== Mus musculus Rbm26 (RNA-binding protein 26) ==

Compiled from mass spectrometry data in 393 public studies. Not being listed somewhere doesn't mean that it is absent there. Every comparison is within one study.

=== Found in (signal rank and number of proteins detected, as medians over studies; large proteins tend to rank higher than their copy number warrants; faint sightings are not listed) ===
- B16-F10 cells	rank 780 of 7400 (1 study)
- Th17 cells	rank 760 of 6000 (1 study)
- embryo head	rank 860 of 7400 (1 study)
- MH22a cells	rank 820 of 6300 (1 study)
- lymph node T cells	rank 960 of 7000 (1 study)
- E0771 cells	rank 910 of 6000 (1 study)
- spinal cord stem cell cultures	rank 830 of 4900 (1 study)
- B cells	rank 940 of 6000 (3 studies, 600 to 1400)
- spinal cord neural stem cells	rank 940 of 5400 (1 study)
- Th2 cells	rank 1100 of 7200 (2 studies, 960 to 1300)
- activated splenocytes	rank 1200 of 5000 (1 study)
- blood progenitor cells	rank 1500 of 8300 (1 study)
- anterior presomitic mesoderm	rank 1500 of 7500 (1 study)
- ML-1 cells	rank 1400 of 7000 (1 study)
- spleen B cells	rank 1300 of 5900 (2 studies, 1200 to 1500)
- somites	rank 1500 of 7500 (1 study)
- LLC cells	rank 1300 of 5500 (1 study)
- forebrain excitatory neurons	rank 1200 of 4700 (1 study)
- neocortex	rank 1300 of 5100 (1 study)
- naive CD4+ T cells	rank 1100 of 3800 (3 studies, 940 to 2100)
- posterior presomitic mesoderm	rank 1600 of 7400 (1 study)
- B16 cells	rank 1400 of 5600 (1 study)
- natural killer cells	rank 1300 of 4600 (1 study)
- lung fibroblasts	rank 1600 of 7100 (1 study)
- inhibitory forebrain neurons	rank 1200 of 3800 (1 study)
- preCFU-E bone marrow progenitors	rank 1300 of 4400 (1 study)
- CGR8 cells	rank 1500 of 6000 (1 study)
- immortalized macrophages	rank 1400 of 4900 (1 study)
- head	rank 1500 of 5800 (1 study)
- hepatoma cells	rank 1900 of 8600 (1 study)
- pluripotent stem cells	rank 1700 of 7000 (1 study)
- preMegE bone marrow progenitors	rank 1300 of 4200 (1 study)
- colon epithelial cells	rank 1700 of 6800 (3 studies, 1400 to 3200)
- N9 microglia	rank 1700 of 6300 (1 study)
- induced regulatory T cells	rank 1300 of 3800 (1 study)
- embryonic stem cells	rank 1500 of 4900 (26 studies, middle half 1300 to 1600)
- NSC-34 cells	rank 1700 of 6300 (1 study)
- activated B cells	rank 1900 of 7800 (2 studies, 1600 to 2300)
- round spermatids	rank 1700 of 6100 (2 studies, 1200 to 2300)
- spermatocytes	rank 1900 of 7000 (1 study)
- bone marrow pro/pre-B cells	rank 1400 of 4200 (1 study)
- skin fibroblasts	rank 1700 of 5400 (1 study)
- cortical neurons (Mus musculus with West Nile virus)	rank 1600 of 4800 (1 study)
- naive CD8+ T cells	rank 1600 of 4700 (2 studies)
- pancreatic cancer organoids	rank 1600 of 5100 (1 study)
- embryonic cerebral cortex	rank 1800 of 6200 (2 studies, 1300 to 2300)
- cortical neurons	rank 1800 of 5800 (6 studies, 720 to 2800)
- MIN6 cells	rank 2100 of 8300 (1 study)
- Hoxb8-FL cells	rank 1200 of 2600 (1 study)
- forebrain	rank 2100 of 7600 (1 study)
- BV-2 cells	rank 1900 of 6100 (4 studies, 560 to 2900)
- fibroblasts	rank 2000 of 6400 (2 studies, 1500 to 2400)
- gastruloids	rank 1700 of 5000 (1 study)
- muscle satellite cells	rank 1300 of 2700 (1 study)
- T cells	rank 2000 of 6100 (3 studies, 1200 to 2200)
- bone marrow	rank 2200 of 7600 (2 studies, 1900 to 2500)
- peritoneal mast cells	rank 1700 of 4700 (1 study)
- Neuro-2a cells	rank 1800 of 5200 (2 studies, 1200 to 2500)
- CD4+ T cells	rank 2200 of 7100 (7 studies, 1200 to 2800)
- Ba/F3 cells	rank 1900 of 4900 (3 studies, 1800 to 1900)
- neural retina	rank 2100 of 6200 (2 studies, 1100 to 3100)
- bEnd.3 cells	rank 2000 of 5600 (1 study)
- CD8+ T cells	rank 2200 of 6600 (13 studies, middle half 1600 to 2500)
- cytotoxic T cells	rank 2200 of 6600 (5 studies, 1700 to 2600)
- primary myoblasts	rank 1700 of 4100 (1 study)
- KP-1 cells	rank 1600 of 3600 (1 study)
- cortical astrocytes	rank 2200 of 6500 (1 study)
- hematopoietic progenitor cells	rank 2200 of 6600 (1 study)
- NIH-3T3 cells	rank 2000 of 5300 (6 studies, 1600 to 3000)
- IMG microglial cells	rank 2400 of 7700 (2 studies)
- ovary	rank 2300 of 6900 (2 studies, 1200 to 3400)
- mini-oocytes	rank 2200 of 6000 (1 study)
- thymus	rank 2500 of 7900 (2 studies, 2300 to 2700)
- embryo	rank 2100 of 5400 (2 studies, 1600 to 2600)
- immortalized bone marrow-derived macrophages	rank 2000 of 5100 (3 studies, 1600 to 2400)
- lung tumor	rank 2000 of 5000 (2 studies, 1100 to 3000)
- bone marrow inflammatory monocytes	rank 2400 of 6700 (1 study)
- Hoxb8 progenitor cells	rank 2000 of 4800 (1 study)
- liver sinusoidal endothelial cells	rank 2400 of 6500 (1 study)
- late 1-cell embryo	rank 2200 of 5200 (2 studies, 2100 to 2200)
- activated CD4+ T cells	rank 2000 of 4600 (2 studies, 1300 to 2800)
- colon epithelium (Mus musculus with Citrobacter rodentium)	rank 2400 of 6300 (1 study)
- blood myeloid cells	rank 2300 of 6000 (1 study)
- MII oocytes	rank 2200 of 5200 (2 studies, 2100 to 2300)
- brain	rank 2500 of 6600 (20 studies, middle half 2100 to 3500)
- embryonic fibroblasts	rank 2400 of 6400 (22 studies, middle half 2000 to 2900)
- neuroblastoma tumor	rank 2800 of 8200 (2 studies, 2700 to 2800)
- neural stem cells	rank 2000 of 4000 (3 studies, 1700 to 2100)
- microglia	rank 2400 of 6100 (8 studies, middle half 1700 to 2700)
- cerebral cortex	rank 2500 of 6500 (6 studies, 1900 to 3000)
- retina	rank 2100 of 4500 (9 studies, middle half 2000 to 2200)
- retinal progenitor cells	rank 2200 of 4700 (1 study)
- marginal zone B cells	rank 2200 of 4900 (1 study)
- splenic marginal zone B cells	rank 2200 of 4900 (1 study)
- hepatocytes	rank 2600 of 6600 (3 studies, 2300 to 2800)
- frontal cortex	rank 2300 of 5400 (2 studies, 1400 to 3300)
- MutuDC cells	rank 2600 of 6400 (1 study)
- peritoneal exudate cells	rank 2200 of 4700 (1 study)
- RAW264.7 cells	rank 2300 of 5300 (3 studies, 1800 to 3000)
- KPK cells	rank 2000 of 3700 (1 study)
- BMA3.1A7 cells	rank 2500 of 5500 (1 study)
- dentate gyrus granule cell layer	rank 2000 of 3700 (1 study)
- C2C12 cells	rank 2800 of 7200 (1 study)
- MEF cells	rank 2400 of 5100 (1 study)
- blastocyst	rank 2300 of 4400 (3 studies, 1600 to 2500)
- intestine	rank 3000 of 7800 (2 studies, 2600 to 3400)
- cancer-associated fibroblasts	rank 2500 of 5500 (1 study)
- spleen	rank 3000 of 7800 (8 studies, middle half 2500 to 3600)
- muscle stem cells	rank 2600 of 5900 (2 studies, 2400 to 2900)
- cortical cultures	rank 1800 of 2700 (2 studies, 730 to 2800)
- podocytes	rank 3000 of 7400 (1 study)
- spermatogonia	rank 2700 of 5900 (2 studies, 2600 to 2700)
- testis	rank 2800 of 6600 (6 studies, 1300 to 4200)
- pancreatic islets	rank 2900 of 7200 (4 studies, 2400 to 3900)
- J774A.1 cells	rank 2700 of 5900 (1 study)
- midbrain	rank 2500 of 5100 (1 study)
- tenocytes	rank 2800 of 6200 (1 study)
- thalamus	rank 3300 of 8800 (1 study)
- fetal liver HSPCs	rank 2200 of 3800 (1 study)
- AML cells	rank 2700 of 5600 (1 study)
- cardiac outflow tract	rank 2900 of 6200 (1 study)
- late 2-cell embryo	rank 2600 of 5200 (2 studies, 2500 to 2800)
- mIMCD-3 cells	rank 2600 of 5100 (2 studies, 2200 to 3100)
- pre-B cells	rank 2000 of 3000 (2 studies)
- lineage-negative bone marrow cells	rank 2300 of 4000 (1 study)
- cortical GFP-negative cells	rank 2300 of 3900 (2 studies, 2200 to 2500)
- primary neurons	rank 3600 of 9200 (1 study)
- cerebellum	rank 3000 of 6600 (5 studies, 2200 to 3300)
- spinal cord macrophages	rank 3400 of 8400 (1 study)
- cultured microglia	rank 3200 of 7000 (1 study)
- peritoneal macrophages	rank 3100 of 6800 (1 study)
- striatum	rank 3200 of 7200 (4 studies, 2400 to 5200)
- large intestine	rank 3200 of 7300 (1 study)
- alveolar type 2 cells	rank 2300 of 3700 (1 study)
- bone marrow neutrophils	rank 2400 of 3800 (2 studies, 2200 to 2500)
- lung neutrophils	rank 2400 of 4000 (2 studies, 2300 to 2500)
- lens	rank 2200 of 3200 (1 study)
- hippocampus	rank 2900 of 5900 (8 studies, middle half 2700 to 3300)
- glomerular endothelial cells	rank 2400 of 4000 (1 study)
- macrophages	rank 2900 of 5500 (2 studies, 2500 to 3200)
- oocytes	rank 2400 of 3900 (3 studies, 1200 to 2500)
- glomeruli	rank 3900 of 9700 (1 study)
- heart left ventricle	rank 2800 of 5100 (1 study)
- cultured hippocampal neurons	rank 2600 of 4400 (1 study)
- kidney	rank 3300 of 7000 (8 studies, middle half 2600 to 4400)
- dorsal root ganglion	rank 3500 of 7900 (3 studies, 2500 to 5200)
- lung adenocarcinoma cells	rank 3000 of 5500 (1 study)
- Paneth cells (Mus musculus with Salmonella enterica)	rank 2700 of 4600 (1 study)
- small intestine	rank 3100 of 6000 (2 studies, 1900 to 4300)
- diaphragm	rank 3100 of 6100 (1 study)
- Hoxb8-derived macrophages	rank 2600 of 4300 (1 study)
- AML12 cells	rank 3100 of 5800 (2 studies, 2800 to 3300)
- mast cells	rank 3300 of 6600 (1 study)
- glomerulus	rank 3300 of 6300 (3 studies, 3000 to 5000)
- liver	rank 3200 of 6000 (35 studies, middle half 2400 to 3800)
- prefrontal cortex	rank 3300 of 6200 (3 studies, 3100 to 3800)
- Paneth cells	rank 2800 of 4600 (1 study)
- liver endothelial cells	rank 2700 of 4100 (1 study)
- blood basophils	rank 2500 of 3700 (1 study)
- bone marrow-derived macrophages	rank 3300 of 6300 (5 studies, 1300 to 4400)
- heart	rank 3100 of 5700 (4 studies, 1500 to 3700)
- cortical cultures (Mus musculus with Human alphaherpesvirus 1)	rank 2700 of 4100 (1 study)
- astrocytes	rank 3500 of 6800 (2 studies, 3100 to 3800)
- colon (Mus musculus with Citrobacter rodentium)	rank 2900 of 4700 (1 study)
- brown adipose tissue	rank 3400 of 6300 (2 studies, 1900 to 4800)
- pancreas	rank 3600 of 7000 (3 studies, 1200 to 3800)
- intestinal organoids	rank 3200 of 5300 (2 studies, 2400 to 3900)
- thoracic aorta	rank 3900 of 7900 (1 study)
- pancreatic cancer cells	rank 3700 of 7100 (1 study)
- Pfa1 cells	rank 2800 of 4100 (1 study)
- T-cell blasts	rank 2800 of 4100 (1 study)
- splenic red pulp macrophages	rank 3500 of 6400 (1 study)
- hippocampal neurons	rank 3800 of 7300 (2 studies)
- CLU177 cells	rank 2900 of 4100 (1 study)
- colon	rank 4200 of 8800 (3 studies, 3600 to 5100)
- bone marrow monocytes	rank 2900 of 4100 (1 study)
- dentate gyrus	rank 3100 of 4700 (1 study)
- full-grown oocytes	rank 2900 of 4200 (1 study)
- subcutaneous white adipose tissue	rank 3600 of 6100 (1 study)
- kidney tubules	rank 3700 of 6600 (1 study)
- skeletal muscle	rank 3800 of 6500 (3 studies, 1800 to 4300)
- stomach	rank 4100 of 7700 (3 studies, 3300 to 4500)
- small cell lung cancer cells	rank 3600 of 5700 (1 study)
- pericytes	rank 3400 of 5000 (1 study)
- intestinal epithelial cells	rank 4100 of 7300 (1 study)
- lung	rank 4000 of 6800 (8 studies, middle half 3300 to 4300)
- gonadal adipose tissue	rank 3900 of 6400 (1 study)
- LM3 cells	rank 3800 of 5800 (1 study)
- Hepa 1-6 cells	rank 4400 of 7800 (1 study)
- pancreatic epithelial cells	rank 3700 of 5400 (1 study)
- γδT17 cells	rank 4000 of 6100 (1 study)
- femur	rank 4100 of 6200 (1 study)
- brain endothelial cells	rank 4200 of 6400 (2 studies, 3400 to 5000)
- visceral adipose tissue	rank 5000 of 8700 (1 study)
- subcutaneous adipose tissue	rank 5100 of 8700 (1 study)
- forearm bone	rank 4400 of 6400 (1 study)
- gonadal white adipocytes	rank 4800 of 7600 (1 study)
- kidney glomerulus	rank 5700 of 8800 (1 study)

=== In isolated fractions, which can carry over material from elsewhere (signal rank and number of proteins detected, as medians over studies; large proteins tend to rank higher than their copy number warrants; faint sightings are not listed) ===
- embryonic stem cells, chromatin	rank 310 of 3000 (4 studies, 290 to 340)
- early differentiated embryonic stem cells, chromatin	rank 380 of 4200 (1 study)
- epiblast stem cells, chromatin	rank 400 of 4000 (1 study)
- brain, pericentric heterochromatin	rank 420 of 2800 (1 study)
- pluripotent stem cells, chromatin	rank 630 of 5600 (1 study)
- embryonic stem cells, nucleus	rank 630 of 4900 (2 studies, 390 to 880)
- liver, nucleus	rank 510 of 2800 (1 study)
- embryonic stem cells, nuclear extract	rank 650 of 3200 (2 studies, 610 to 680)
- liver, pericentric heterochromatin	rank 590 of 2100 (1 study)
- stem cells, chromatin	rank 900 of 4600 (1 study)
- brain, nucleus	rank 750 of 3100 (1 study)
- bone marrow, cytoplasm	rank 2400 of 8000 (1 study)

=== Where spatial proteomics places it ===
- nucleus, non-chromatin	E14TG2a cells
- nucleus	RAW264.7 cells

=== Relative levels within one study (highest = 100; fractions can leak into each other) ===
- blastocyst 100, late 1-cell embryo 58, MII oocytes 53, morula 47, down to 4-cell embryo 34
- microglia 100, BV-2 cells 23, cultured microglia 16
- small intestine 100, liver 78, bone marrow 74, spleen 69, down to heart 33
- fractions of neural stem cells: nucleus 100, whole 43, cytosol 32

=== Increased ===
- DSS colitis day 80 vs healthy, in decellularized extracellular matrix of colon from mice: 7.8x (n=5)
- wild-type C. rodentium-attached cells (6 dpi) vs uninfected, in EpCAM+ colonic epithelial cells sorted from distal colon of C57BL/6 mice: 1.4x (n=3)
- 2i + LIF medium vs serum + LIF medium, in chromatin purified by SPACE from 46C mouse embryonic stem cells: 1.5x (n=2)
- transfected Kdo2-lipid A (1 ng/mL, 24 h) vs untreated, in immortalized bone-marrow-derived macrophages from mice: 1.6x (n=3)
- Pam3CSK4 priming then transfected lipid IVa vs untreated, in immortalized bone-marrow-derived macrophages from mice: 1.6x (n=3)
- wild-type Citrobacter rodentium infection vs uninfected, in intestinal epithelial cells isolated from the colon of mice: 1.5x (n=2)
- sepsis-associated acute kidney injury vs sepsis without kidney injury, both 24 h after LPS, in kidney of adult male C57BL/6 mice: 1.6x (n=6)
- postnatal day 30 vs postnatal day 1, wild type, in whole lenses of postnatal day 30 C57BL/6J mice vs whole lenses of postnatal day 1 C57BL/6J mice: 1.4x (n=3)
- 4F mini-oocytes (day 21) vs in vivo fully grown oocytes, in oocyte-like cells (mini-oocytes) induced in culture from mouse embryonic stem cells vs fully grown oocytes collected from ovaries of mice: 3.3x (n=3)
- 8F mini-oocytes (day 21) vs in vivo fully grown oocytes, in oocyte-like cells (mini-oocytes) induced in culture from mouse embryonic stem cells vs fully grown oocytes collected from ovaries of mice: 2.8x (n=3)
- valinomycin with oleic acid vs valinomycin alone, in mouse NIH-3T3 fibroblasts: quantified only in Valinomycin + oleic acid (n=3)

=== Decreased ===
- LPS + IL-4 stimulation vs naive, in primary B cells from mouse lymph nodes, activated in culture: 1.5x (n=3)
- Compound 27 Elovl1 inhibitor (5 days) vs vehicle, in cytoplasmic fraction of bone marrow cells from INR leukemic mice co-cultured with bone marrow endothelial cells: 1.5x (n=3)
- 4 weeks vs 1 week of age, in brain of C57BL/6J mice: 1.7x (n=9)
- day 4 neutrophils vs day 0 progenitors, control cells, in neutrophils differentiated from mouse Hoxb8 cells for 4 days vs mouse Hoxb8 cell-derived progenitors, before differentiation: 2.2x (n=3)
- 4 weeks vs 1 week of age, in kidney of C57BL/6J mice: 1.7x (n=10)
- Slc33a1 knockout with empty vector vs Slc33a1 cDNA add-back, in Slc33a1 knockout KPK mouse lung cancer cells: 1.4x (n=3)
- late 2-cell embryo vs late 1-cell embryo, in mouse oocytes and preimplantation embryos: 1.6x (n=3)
- Cln3Δex7/8 homozygous vs control, at 12 months of age, in acutely isolated (CD11b MACS) microglia from mice: 1.6x (n=4)
- postnatal day 15 vs day 10, in oocytes isolated from mouse ovaries: 1.9x (n=6)
- postnatal day 21 vs day 15, in oocytes isolated from mouse ovaries: 1.6x (n=6)
- beta-cell Vps41 knockout vs floxed control, in pancreatic islets of female mice: 1.8x (n=3)
- IFN-γ activation vs resting, in phagosomes isolated from RAW264.7 mouse macrophages: 2.3x (n=3)

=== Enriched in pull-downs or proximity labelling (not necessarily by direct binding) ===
- UV cross-linked vs non-cross-linked, R6/2 model, in RNA-bound peptides from brain cells of 12-week-old wild-type and R6/2 Huntington's disease model mice: 130x (n=5)
- ID4 pull-down vs IgG control, in anti-ID4 pull-downs from mouse Comma-Dβ mammary epithelial cells vs anti-IgG pull-downs from mouse Comma-Dβ mammary epithelial cells: 2.9x (n=6)
- TRF2 ChIP vs IgG ChIP, in ChIP pull-downs of crosslinked chromatin from mouse R1E embryonic stem cells: 2.6x (n=4)
- BMAL1 pull-down vs IgG control, ZT7, in chromatin immunoprecipitates from formaldehyde-crosslinked lung of C57BL/6N mice: quantified only in BMAL1 ZT7 (n=3)
- anti-ARGLU1 pull-down vs IgG, both dexamethasone-treated, in RIME antibody pull-downs from mouse Neuro-2a cells: 20x (n=2)

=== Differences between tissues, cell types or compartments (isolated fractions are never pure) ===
- nuclear extract vs cytosolic fraction, in fractions of E14 mouse embryonic stem cells: 3.3x higher (n=2)
- lung vs liver, ZT7, in Mus musculus nuclear extract: 3.5x lower (n=3)
- lung vs liver, ZT10, in Mus musculus nuclear extract: 1.9x lower (n=3)
- nucleus vs whole cell input, in mouse neural stem cells: 2.2x higher (n=4)
- nucleus vs cytosol, in mouse neural stem cells: 2.9x higher (n=4)
- outer nuclear layer vs photoreceptor segments, in control mice, in Mus musculus: 14x higher (n=6)

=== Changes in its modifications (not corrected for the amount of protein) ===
- S127 phosphorylation (Q6NZN0): JAK2 V617F vs wild-type JAK2, both untreated, in mouse Ba/F3 pro-B cells expressing JAK2: 2.7x lower (n=4)
- S127 phosphorylation (Q6NZN0): EPO vs untreated, wild-type JAK2, in mouse Ba/F3 pro-B cells expressing JAK2: 1.7x lower (n=4)
- S127 phosphorylation (Q6NZN0): MEK inhibitor vs DMSO, in mouse Ba/F3 pro-B cells expressing JAK2 V617F: 1.5x higher (n=4)
- S127 phosphorylation (Q6NZN0): Ybx1 shRNA knockdown vs non-targeting shRNA, in mouse Ba/F3 pro-B cells expressing JAK2 V617F: 2.2x lower (n=4)
- S523 phosphorylation (Q6NZN0): high KCl (56 mM, 5 min) vs low KCl (5.6 mM, 5 min), in cultured hippocampal neurons from mouse embryos (DIV21): 1.4x higher (n=4)
- S523 phosphorylation (Q6NZN0): pilocarpine-induced status epilepticus vs mock treatment, both 4 h after, diazepam given to both, in hippocampus of adult male C57BL/6N mice: 1.4x higher (n=4)
- S621 phosphorylation (Q6NZN0): 4OHT induction of cRAF-ErT2 (2 h) vs non-induced, both with DMSO, in Erk1-knockout, Erk2-null mouse embryonic stem cells expressing analogue-sensitive Erk2 Q103A and inducible cRAF-ErT2: 2.4x higher (n=3)
- S621 phosphorylation (Q6NZN0): 1-NM-PP1 vs DMSO pretreatment, both with 4OHT induction, in Erk1-knockout, Erk2-null mouse embryonic stem cells expressing analogue-sensitive Erk2 Q103A and inducible cRAF-ErT2: 2.3x lower (n=3)
- S621 phosphorylation (Q6NZN0): pilocarpine-induced status epilepticus vs mock treatment, both 4 h after, diazepam given to both, in hippocampus of adult male C57BL/6N mice: 2.7x higher (n=4)
- S621 phosphorylation (Q6NZN0): 32 °C vs 37 °C, both in 350 mOsm/l medium, in quiescent primary lung fibroblasts from mice, grown to confluence in culture: 1.7x lower (n=2)
- S621 phosphorylation (Q6NZN0): day 3 vs day 1 after plating, Erk1 R84H, in mouse NIH3T3 cell clones stably expressing human Erk1: 2.3x lower (n=3)
- S621 phosphorylation (Q6NZN0): BVD-523 vs no inhibitor, Erk1 R84S, day 3, in mouse NIH3T3 cell clones stably expressing human Erk1: 2.1x lower (n=3)
- T620 phosphorylation (Q6NZN0): pilocarpine-induced status epilepticus vs mock treatment, both 4 h after, diazepam given to both, in hippocampus of adult male C57BL/6N mice: 3.7x higher (n=4)